## plxnb1a – Plexin-B1 in Danio rerio

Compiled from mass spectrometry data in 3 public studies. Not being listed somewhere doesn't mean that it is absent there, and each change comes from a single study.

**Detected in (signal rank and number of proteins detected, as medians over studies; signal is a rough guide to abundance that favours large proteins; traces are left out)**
atrium — #3500 of 5300 (1 study)
embryo — #4800 of 7700 (1 study)

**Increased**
day 28 (late stationary phase) vs day 4 (early exponential phase), in zebrafish PAC2 embryonic cell line cultured cells: 2.1x (n=3)
day 18 (early stationary phase) vs day 7 (mid-exponential phase), in zebrafish PAC2 embryonic cell line cultured cells: 1.6x (n=3)